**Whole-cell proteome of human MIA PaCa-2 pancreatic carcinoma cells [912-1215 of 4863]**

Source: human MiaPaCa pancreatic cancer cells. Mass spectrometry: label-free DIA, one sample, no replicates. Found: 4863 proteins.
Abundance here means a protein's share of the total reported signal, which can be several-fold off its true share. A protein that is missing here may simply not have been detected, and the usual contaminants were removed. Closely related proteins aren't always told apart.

| symbol | protein name | amount (%) |
| --- | --- | --- |
| DTYMK | Thymidylate kinase | 0.015 |
| LRRFIP1 | Leucine-rich repeat flightless-interacting protein 1 | 0.015 |
| BAZ1B | Tyrosine-protein kinase BAZ1B | 0.015 |
| IGF2R | Cation-independent mannose-6-phosphate receptor | 0.015 |
| SUCLG1 | Succinate--CoA ligase [ADP/GDP-forming] subunit alpha, mitochondrial | 0.015 |
| U2AF1 | Splicing factor U2AF 35 kDa subunit | 0.015 |
| RDX | Radixin | 0.015 |
| TIAL1 | Nucleolysin TIAR | 0.015 |
| SRP72 | Signal recognition particle subunit SRP72 | 0.015 |
| CAPRIN1 | Caprin-1 | 0.015 |
| DNAJC13 | DnaJ homolog subfamily C member 13 | 0.015 |
| HSD17B10 | 3-hydroxyacyl-CoA dehydrogenase type-2 | 0.015 |
| USP9X | Ubiquitin carboxyl-terminal hydrolase 9X | 0.015 |
| CUL1 | Cullin-1 | 0.015 |
| PMPCB | Mitochondrial-processing peptidase subunit beta | 0.015 |
| PES1 | Pescadillo homolog | 0.014 |
| RTN3 | Reticulon-3 | 0.014 |
| PCBD1 | Pterin-4-alpha-carbinolamine dehydratase | 0.014 |
| DDX39A | ATP-dependent RNA helicase DDX39A | 0.014 |
| ACTR1A | Alpha-centractin | 0.014 |
| MTREX | Exosome RNA helicase MTR4 | 0.014 |
| ECH1 | Delta(3,5)-Delta(2,4)-dienoyl-CoA isomerase, mitochondrial | 0.014 |
| RNPS1 | RNA-binding protein with serine-rich domain 1 | 0.014 |
| HSD17B4 | Peroxisomal multifunctional enzyme type 2 | 0.014 |
| AP2A2 | AP-2 complex subunit alpha-2 | 0.014 |
| KPNA4 | Importin subunit alpha-3 | 0.014 |
| TPP2 | Tripeptidyl-peptidase 2 | 0.014 |
| TBCD | Tubulin-specific chaperone D | 0.014 |
| NIPSNAP1 | Protein NipSnap homolog 1 | 0.014 |
| ACTL6A | Actin-like protein 6A | 0.014 |
| SBDS | Ribosome maturation protein SBDS | 0.014 |
| ABCE1 | ATP-binding cassette sub-family E member 1 | 0.014 |
| RBM4 | RNA-binding protein 4 | 0.014 |
| PSIP1 | PC4 and SFRS1-interacting protein | 0.014 |
| ASNS | Asparagine synthetase [glutamine-hydrolyzing] | 0.014 |
| SMC2 | Structural maintenance of chromosomes protein 2 | 0.014 |
| ZC3HAV1 | Zinc finger CCCH-type antiviral protein 1 | 0.014 |
| PCYT1A | Choline-phosphate cytidylyltransferase A | 0.014 |
| DNMT1 | DNA (cytosine-5)-methyltransferase 1 | 0.014 |
| CAPZA2 | F-actin-capping protein subunit alpha-2 | 0.014 |
| PLOD1 | Procollagen-lysine,2-oxoglutarate 5-dioxygenase 1 | 0.014 |
| GRPEL1 | GrpE protein homolog 1, mitochondrial | 0.014 |
| ACO1 | Cytoplasmic aconitate hydratase | 0.014 |
| FAM50A | Protein FAM50A | 0.014 |
| SON | Protein SON | 0.014 |
| TWF2 | Twinfilin-2 | 0.014 |
| NANS | N-acetylneuraminate-9-phosphate synthase | 0.014 |
| GPS1 | COP9 signalosome complex subunit 1 | 0.014 |
| SEC31A | Protein transport protein Sec31A | 0.014 |
| SARNP | SAP domain-containing ribonucleoprotein | 0.014 |
| PTPA | Serine/threonine-protein phosphatase 2A activator | 0.014 |
| CARS1 | Cysteine--tRNA ligase, cytoplasmic | 0.014 |
| SF1 | Splicing factor 1 | 0.014 |
| ATP5MG | ATP synthase F(0) complex subunit g, mitochondrial | 0.014 |
| PDHA1 | Pyruvate dehydrogenase E1 component subunit alpha, somatic form, mitochondrial | 0.014 |
| RAP2B | Ras-related protein Rap-2b | 0.014 |
| CTBP2 | C-terminal-binding protein 2 | 0.014 |
| AP3B1 | AP-3 complex subunit beta-1 | 0.014 |
| EML4 | Echinoderm microtubule-associated protein-like 4 | 0.014 |
| DPYSL2 | Dihydropyrimidinase-related protein 2 | 0.014 |
| CPNE3 | Copine-3 | 0.014 |
| UBE2M | NEDD8-conjugating enzyme Ubc12 | 0.014 |
| RPL38 | Large ribosomal subunit protein eL38 | 0.014 |
| IDH3A | Isocitrate dehydrogenase [NAD] subunit alpha, mitochondrial | 0.014 |
| PREP | Prolyl endopeptidase | 0.014 |
| DFFA | DNA fragmentation factor subunit alpha | 0.014 |
| CTSL | Procathepsin L | 0.014 |
| SAMM50 | Sorting and assembly machinery component 50 homolog | 0.014 |
| SUCLA2 | Succinate--CoA ligase [ADP-forming] subunit beta, mitochondrial | 0.013 |
| ELOB | Elongin-B | 0.013 |
| KPNA2 | Importin subunit alpha-1 | 0.013 |
| CRAT | Carnitine O-acetyltransferase | 0.013 |
| ACAT2 | Acetyl-CoA acetyltransferase, cytosolic | 0.013 |
| UBA2 | SUMO-activating enzyme subunit 2 | 0.013 |
| SLC25A13 | Electrogenic aspartate/glutamate antiporter SLC25A13, mitochondrial | 0.013 |
| EIF4B | Eukaryotic translation initiation factor 4B | 0.013 |
| WDR36 | WD repeat-containing protein 36 | 0.013 |
| HMGA1 | High mobility group protein HMG-I/HMG-Y | 0.013 |
| SUGT1 | Protein SGT1 homolog | 0.013 |
| RPA1 | Replication protein A 70 kDa DNA-binding subunit | 0.013 |
| NOMO2 | BOS complex subunit NOMO2 | 0.013 |
| DDX27 | Probable ATP-dependent RNA helicase DDX27 | 0.013 |
| S100A13 | Protein S100-A13 | 0.013 |
| PHPT1 | 14 kDa phosphohistidine phosphatase | 0.013 |
| POLR2B | DNA-directed RNA polymerase II subunit RPB2 | 0.013 |
| ABHD10 | Palmitoyl-protein thioesterase ABHD10, mitochondrial | 0.013 |
| LRRC47 | Leucine-rich repeat-containing protein 47 | 0.013 |
| ACACA | Acetyl-CoA carboxylase 1 | 0.013 |
| IFITM3 | Interferon-induced transmembrane protein 3 | 0.013 |
| HLA-A | HLA class I histocompatibility antigen, A alpha chain | 0.013 |
| SUMO1 | Small ubiquitin-related modifier 1 | 0.013 |
| XRN2 | 5'-3' exoribonuclease 2 | 0.013 |
| PSMB2 | Proteasome subunit beta type-2 | 0.013 |
| KPNA6 | Importin subunit alpha-7 | 0.013 |
| RALB | Ras-related protein Ral-B | 0.013 |
| USO1 | General vesicular transport factor p115 | 0.013 |
| NRDC | Nardilysin | 0.013 |
| AP1M1 | AP-1 complex subunit mu-1 | 0.013 |
| HADH | Hydroxyacyl-coenzyme A dehydrogenase, mitochondrial | 0.013 |
| SLC25A24 | Mitochondrial adenyl nucleotide antiporter SLC25A24 | 0.013 |
| U2SURP | U2 snRNP-associated SURP motif-containing protein | 0.013 |
| PDLIM7 | PDZ and LIM domain protein 7 | 0.013 |
| FLOT1 | Flotillin-1 | 0.013 |
| PMPCA | Mitochondrial-processing peptidase subunit alpha | 0.013 |
| SNRPA1 | U2 small nuclear ribonucleoprotein A' | 0.013 |
| DDX19A | ATP-dependent RNA helicase DDX19A | 0.013 |
| DDAH1 | N(G),N(G)-dimethylarginine dimethylaminohydrolase 1 | 0.013 |
| EPHA2 | Ephrin type-A receptor 2 | 0.013 |
| PDLIM5 | PDZ and LIM domain protein 5 | 0.013 |
| TIPRL | TIP41-like protein | 0.013 |
| SRP68 | Signal recognition particle subunit SRP68 | 0.013 |
| MAT2B | Methionine adenosyltransferase 2 subunit beta | 0.013 |
| AK1 | Adenylate kinase isoenzyme 1 | 0.013 |
| NAPA | Alpha-soluble NSF attachment protein | 0.013 |
| TMED2 | Transmembrane emp24 domain-containing protein 2 | 0.013 |
| RRAS2 | Ras-related protein R-Ras2 | 0.013 |
| SF3B5 | Splicing factor 3B subunit 5 | 0.013 |
| DYNC1LI1 | Cytoplasmic dynein 1 light intermediate chain 1 | 0.013 |
| HM13 | Signal peptide peptidase | 0.013 |
| SLC25A1 | Tricarboxylate transport protein, mitochondrial | 0.013 |
| STAU1 | Double-stranded RNA-binding protein Staufen homolog 1 | 0.013 |
| NUDT21 | Cleavage and polyadenylation specificity factor subunit 5 | 0.013 |
| ISG15 | Ubiquitin-like protein ISG15 | 0.013 |
| IPO9 | Importin-9 | 0.013 |
| UGP2 | UTP--glucose-1-phosphate uridylyltransferase | 0.013 |
| CEP170 | Centrosomal protein of 170 kDa | 0.013 |
| NT5E | 5'-nucleotidase | 0.013 |
| DPP9 | Dipeptidyl peptidase 9 | 0.013 |
| VAPA | Vesicle-associated membrane protein-associated protein A | 0.013 |
| PODXL | Podocalyxin | 0.013 |
| NDUFS1 | NADH-ubiquinone oxidoreductase 75 kDa subunit, mitochondrial | 0.013 |
| GSR | Glutathione reductase, mitochondrial | 0.012 |
| SEC61A1 | Protein transport protein Sec61 subunit alpha isoform 1 | 0.012 |
| GET3 | ATPase GET3 | 0.012 |
| ATXN2L | Ataxin-2-like protein | 0.012 |
| TRIP10 | Cdc42-interacting protein 4 | 0.012 |
| SLC25A11 | Mitochondrial 2-oxoglutarate/malate carrier protein | 0.012 |
| INF2 | Inverted formin-2 | 0.012 |
| NUCKS1 | Nuclear ubiquitous casein and cyclin-dependent kinase substrate 1 | 0.012 |
| COPS2 | COP9 signalosome complex subunit 2 | 0.012 |
| ALDH3A2 | Aldehyde dehydrogenase family 3 member A2 | 0.012 |
| PEPD | Xaa-Pro dipeptidase | 0.012 |
| CAVIN2 | Caveolae-associated protein 2 | 0.012 |
| LAMP1 | Lysosome-associated membrane glycoprotein 1 | 0.012 |
| WDR18 | WD repeat-containing protein 18 | 0.012 |
| SEC13 | Protein SEC13 homolog | 0.012 |
| CYC1 | Cytochrome c1, heme protein, mitochondrial | 0.012 |
| NIT2 | Omega-amidase NIT2 | 0.012 |
| ECPAS | Proteasome adapter and scaffold protein ECM29 | 0.012 |
| SEC24C | Protein transport protein Sec24C | 0.012 |
| SLIRP | SRA stem-loop-interacting RNA-binding protein, mitochondrial | 0.012 |
| TFAM | Transcription factor A, mitochondrial | 0.012 |
| THOP1 | Thimet oligopeptidase | 0.012 |
| ABCF1 | ATP-binding cassette sub-family F member 1 | 0.012 |
| SLC2A1 | Solute carrier family 2, facilitated glucose transporter member 1 | 0.012 |
| UCHL5 | Ubiquitin carboxyl-terminal hydrolase isozyme L5 | 0.012 |
| KLC1 | Kinesin light chain 1 | 0.012 |
| TMED7 | Transmembrane emp24 domain-containing protein 7 | 0.012 |
| ADK | Adenosine kinase | 0.012 |
| HBS1L | HBS1-like protein | 0.012 |
| PYCR2 | Pyrroline-5-carboxylate reductase 2 | 0.012 |
| CBS | Cystathionine beta-synthase | 0.012 |
| EIF3J | Eukaryotic translation initiation factor 3 subunit J | 0.012 |
| HACD3 | Very-long-chain (3R)-3-hydroxyacyl-CoA dehydratase 3 | 0.012 |
| CUL2 | Cullin-2 | 0.012 |
| PLOD3 | Multifunctional procollagen lysine hydroxylase and glycosyltransferase LH3 | 0.012 |
| CTNND1 | Catenin delta-1 | 0.012 |
| NDUFAF2 | NADH dehydrogenase [ubiquinone] 1 alpha subcomplex assembly factor 2 | 0.012 |
| PRPS1 | Ribose-phosphate pyrophosphokinase 1 | 0.012 |
| CLINT1 | Clathrin interactor 1 | 0.012 |
| CARM1 | Histone-arginine methyltransferase CARM1 | 0.012 |
| HIBADH | 3-hydroxyisobutyrate dehydrogenase, mitochondrial | 0.012 |
| CNDP2 | Cytosolic non-specific dipeptidase | 0.012 |
| PTPN11 | Tyrosine-protein phosphatase non-receptor type 11 | 0.012 |
| WDR43 | WD repeat-containing protein 43 | 0.012 |
| DCTN2 | Dynactin subunit 2 | 0.012 |
| PTPRF | Receptor-type tyrosine-protein phosphatase F | 0.012 |
| HSD17B11 | Estradiol 17-beta-dehydrogenase 11 | 0.012 |
| ABHD11 | sn-1-specific diacylglycerol lipase ABHD11 | 0.012 |
| PGAM5 | Serine/threonine-protein phosphatase PGAM5, mitochondrial | 0.012 |
| HLA-C | HLA class I histocompatibility antigen, C alpha chain | 0.011 |
| FAF2 | FAS-associated factor 2 | 0.011 |
| GAR1 | H/ACA ribonucleoprotein complex subunit 1 | 0.011 |
| ATP5F1D | ATP synthase F(1) complex subunit delta, mitochondrial | 0.011 |
| PDCD4 | Programmed cell death protein 4 | 0.011 |
| OSBP | Oxysterol-binding protein 1 | 0.011 |
| SNRPC | U1 small nuclear ribonucleoprotein C | 0.011 |
| GFPT1 | Glutamine--fructose-6-phosphate aminotransferase [isomerizing] 1 | 0.011 |
| TRMT10C | tRNA methyltransferase 10 homolog C | 0.011 |
| LYAR | Cell growth-regulating nucleolar protein | 0.011 |
| TIMM50 | Mitochondrial import inner membrane translocase subunit TIM50 | 0.011 |
| NCAPD2 | Condensin complex subunit 1 | 0.011 |
| DDX23 | Probable ATP-dependent RNA helicase DDX23 | 0.011 |
| EIF2AK2 | Interferon-induced, double-stranded RNA-activated protein kinase | 0.011 |
| EMD | Emerin | 0.011 |
| FABP5 | Fatty acid-binding protein 5 | 0.011 |
| EBNA1BP2 | Probable rRNA-processing protein EBP2 | 0.011 |
| AGPS | Alkyldihydroxyacetonephosphate synthase, peroxisomal | 0.011 |
| PELP1 | Proline-, glutamic acid- and leucine-rich protein 1 | 0.011 |
| DYNC1LI2 | Cytoplasmic dynein 1 light intermediate chain 2 | 0.011 |
| CSNK2A2 | Casein kinase II subunit alpha' | 0.011 |
| SERPINB8 | Serpin B8 | 0.011 |
| NCBP1 | Nuclear cap-binding protein subunit 1 | 0.011 |
| PGLS | 6-phosphogluconolactonase | 0.011 |
| PPID | Peptidyl-prolyl cis-trans isomerase D | 0.011 |
| TNPO3 | Transportin-3 | 0.011 |
| SNRPB2 | U2 small nuclear ribonucleoprotein B'' | 0.011 |
| HCFC1 | Host cell factor 1 | 0.011 |
| M6PR | Cation-dependent mannose-6-phosphate receptor | 0.011 |
| GFM1 | Elongation factor G, mitochondrial | 0.011 |
| RO60 | RNA-binding protein RO60 | 0.011 |
| NOC2L | Nucleolar complex protein 2 homolog | 0.011 |
| TOR1AIP1 | Torsin-1A-interacting protein 1 | 0.011 |
| SRPRB | Signal recognition particle receptor subunit beta | 0.011 |
| SNRNP40 | U5 small nuclear ribonucleoprotein 40 kDa protein | 0.011 |
| PSMD14 | 26S proteasome non-ATPase regulatory subunit 14 | 0.011 |
| DRG1 | Developmentally-regulated GTP-binding protein 1 | 0.011 |
| ECE1 | Endothelin-converting enzyme 1 | 0.011 |
| ERLIN1 | Erlin-1 | 0.011 |
| BCCIP | BRCA2 and CDKN1A-interacting protein | 0.011 |
| TBCB | Tubulin-folding cofactor B | 0.011 |
| DARS2 | Aspartate--tRNA ligase, mitochondrial | 0.011 |
| GPD2 | Glycerol-3-phosphate dehydrogenase, mitochondrial | 0.011 |
| EPB41L1 | Band 4.1-like protein 1 | 0.011 |
| ARPC5 | Actin-related protein 2/3 complex subunit 5 | 0.011 |
| THOC2 | THO complex subunit 2 | 0.011 |
| CSTF3 | Cleavage stimulation factor subunit 3 | 0.011 |
| PYCR1 | Pyrroline-5-carboxylate reductase 1, mitochondrial | 0.011 |
| CLTB | Clathrin light chain B | 0.011 |
| NIP7 | 60S ribosome subunit biogenesis protein NIP7 homolog | 0.011 |
| GRB2 | Growth factor receptor-bound protein 2 | 0.011 |
| SNU13 | NHP2-like protein 1 | 0.011 |
| EIF6 | Eukaryotic translation initiation factor 6 | 0.011 |
| EXOSC10 | Exosome complex component 10 | 0.011 |
| DNAJA1 | DnaJ homolog subfamily A member 1 | 0.011 |
| POLR2H | DNA-directed RNA polymerases I, II, and III subunit RPABC3 | 0.011 |
| RBM3 | RNA-binding protein 3 | 0.011 |
| STOML2 | Stomatin-like protein 2, mitochondrial | 0.011 |
| CHMP4B | Charged multivesicular body protein 4b | 0.01 |
| USP7 | Ubiquitin carboxyl-terminal hydrolase 7 | 0.01 |
| PNPT1 | Polyribonucleotide nucleotidyltransferase 1, mitochondrial | 0.01 |
| EPHX1 | Epoxide hydrolase 1 | 0.01 |
| SCP2 | Sterol carrier protein 2 | 0.01 |
| SNRPE | Small nuclear ribonucleoprotein E | 0.01 |
| FLNC | Filamin-C | 0.01 |
| SNX6 | Sorting nexin-6 | 0.01 |
| PFDN1 | Prefoldin subunit 1 | 0.01 |
| COPS4 | COP9 signalosome complex subunit 4 | 0.01 |
| ADSS2 | Adenylosuccinate synthetase isozyme 2 | 0.01 |
| CTNNA1 | Catenin alpha-1 | 0.01 |
| TRIP6 | Thyroid receptor-interacting protein 6 | 0.01 |
| RBM28 | RNA-binding protein 28 | 0.01 |
| SEC23A | Protein transport protein Sec23A | 0.01 |
| SDHB | Succinate dehydrogenase [ubiquinone] iron-sulfur subunit, mitochondrial | 0.01 |
| EEA1 | Early endosome antigen 1 | 0.01 |
| PPP5C | Serine/threonine-protein phosphatase 5 | 0.01 |
| PSMD4 | 26S proteasome non-ATPase regulatory subunit 4 | 0.01 |
| METAP2 | Methionine aminopeptidase 2 | 0.01 |
| SRSF10 | Serine/arginine-rich splicing factor 10 | 0.01 |
| COPS5 | COP9 signalosome complex subunit 5 | 0.01 |
| CTNNBL1 | Beta-catenin-like protein 1 | 0.01 |
| NMT1 | Glycylpeptide N-tetradecanoyltransferase 1 | 0.01 |
| SRSF5 | Serine/arginine-rich splicing factor 5 | 0.01 |
| TCEA1 | Transcription elongation factor A protein 1 | 0.01 |
| ZNF326 | DBIRD complex subunit ZNF326 | 0.01 |
| CPSF6 | Cleavage and polyadenylation specificity factor subunit 6 | 0.01 |
| NDUFAB1 | Acyl carrier protein, mitochondrial | 0.01 |
| CAV1 | Caveolin-1 | 0.01 |
| NAXE | NAD(P)H-hydrate epimerase | 0.01 |
| OGA | Protein O-GlcNAcase | 0.01 |
| DUT | Deoxyuridine 5'-triphosphate nucleotidohydrolase, mitochondrial | 0.01 |
| APEH | Acylamino-acid-releasing enzyme | 0.01 |
| NDUFB10 | NADH dehydrogenase [ubiquinone] 1 beta subcomplex subunit 10 | 0.01 |
| MRPL13 | Large ribosomal subunit protein uL13m | 0.01 |
| DNAJB11 | DnaJ homolog subfamily B member 11 | 0.01 |
| CTSC | Dipeptidyl peptidase 1 | 0.01 |
| SDF4 | 45 kDa calcium-binding protein | 0.01 |
| CTSA | Lysosomal protective protein | 0.01 |
| HSPBP1 | Hsp70-binding protein 1 | 0.01 |
| SF3A2 | Splicing factor 3A subunit 2 | 0.0099 |
| CEBPZ | CCAAT/enhancer-binding protein zeta | 0.0099 |
| NOL11 | Nucleolar protein 11 | 0.0099 |
| ADSL | Adenylosuccinate lyase | 0.0099 |
| CMPK1 | UMP-CMP kinase | 0.0099 |
| CELF1 | CUGBP Elav-like family member 1 | 0.0099 |
| PDIA5 | Protein disulfide-isomerase A5 | 0.0099 |
| CAST | Calpastatin | 0.0099 |
| TBL3 | Transducin beta-like protein 3 | 0.0098 |
| BOP1 | Ribosome biogenesis protein BOP1 | 0.0098 |
| HIBCH | 3-hydroxyisobutyryl-CoA hydrolase, mitochondrial | 0.0098 |
| PDHB | Pyruvate dehydrogenase E1 component subunit beta, mitochondrial | 0.0098 |
| CALB2 | Calretinin | 0.0098 |
| PRPF4 | U4/U6 small nuclear ribonucleoprotein Prp4 | 0.0098 |
| PICALM | Phosphatidylinositol-binding clathrin assembly protein | 0.0098 |
| CSRP1 | Cysteine and glycine-rich protein 1 | 0.0098 |
| CIAPIN1 | Anamorsin | 0.0097 |
| NUCB2 | Nucleobindin-2 | 0.0097 |
| TOP2B | DNA topoisomerase 2-beta | 0.0097 |
| PRRC2C | Protein PRRC2C | 0.0097 |
| PSPC1 | Paraspeckle component 1 | 0.0097 |
| YARS2 | Tyrosine--tRNA ligase, mitochondrial | 0.0097 |
| TWF1 | Twinfilin-1 | 0.0097 |
| XPOT | Exportin-T | 0.0096 |
| PFDN6 | Prefoldin subunit 6 | 0.0096 |